SPON1 Spondin-1, Bos taurus

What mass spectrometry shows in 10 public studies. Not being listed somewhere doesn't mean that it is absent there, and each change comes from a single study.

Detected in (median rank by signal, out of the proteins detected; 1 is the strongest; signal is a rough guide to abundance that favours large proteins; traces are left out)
- vitreous humor: no. 190 of 1200 (1 study)
- corpus luteum: no. 960 of 1700 (1 study)
- testis: no. 2000 of 4400 (1 study)
- rumen epithelium: no. 2000 of 3000 (1 study)
- arcuate nucleus: no. 2800 of 4300 (1 study)
- kidney: no. 3500 of 5200 (1 study)

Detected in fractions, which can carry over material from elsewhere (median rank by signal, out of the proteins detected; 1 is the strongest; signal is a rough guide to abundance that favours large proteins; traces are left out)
- ovarian medulla, decellularized extracellular matrix: no. 120 of 2200 (1 study)
- bone, hydroxylamine extract: no. 110 of 410 (1 study)
- ovarian cortex, decellularized extracellular matrix: no. 250 of 1900 (1 study)
- bone, guanidine HCl extract: no. 160 of 620 (1 study)
- articular cartilage, culture medium: no. 140 of 470 (1 study)

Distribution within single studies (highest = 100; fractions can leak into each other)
- ovarian medulla decellularized extracellular matrix 100, ovarian cortex decellularized extracellular matrix 37, endometrium decellularized extracellular matrix 9, oviduct decellularized extracellular matrix 6

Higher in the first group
- high plane of nutrition vs moderate plane of nutrition, in anterior pituitary gland of 21-week-old Angus heifer calves: 1.6× (n=12)
- dexamethasone vs untreated, in culture medium of knee articular cartilage explants from 1-2-week-old calves: 2.2× (n=3)
- dexamethasone vs none, both with cytokines, in culture medium of knee articular cartilage explants from 1-2-week-old calves: 25× (n=3)
- dexamethasone vs none, both after mechanical injury, in culture medium of knee articular cartilage explants from 1-2-week-old calves: 9.7× (n=3)
- dexamethasone vs none, both with injury plus cytokines, in culture medium of knee articular cartilage explants from 1-2-week-old calves: 17× (n=3)
- estrous cycle day >18 vs day 13-17 (regression), in corpus luteum of German Fleckvieh dairy cows: 5.3× (n=8)

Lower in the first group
- TNFα/IL-6/sIL-6R cytokines vs untreated, in culture medium of knee articular cartilage explants from 1-2-week-old calves: 8.7× (n=3)
- injury plus cytokines vs untreated, in culture medium of knee articular cartilage explants from 1-2-week-old calves: 2.4× (n=3)

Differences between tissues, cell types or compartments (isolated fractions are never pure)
- ovarian cortex vs ovarian medulla, in Bos taurus decellularized extracellular matrix: 2.6× lower (n=10)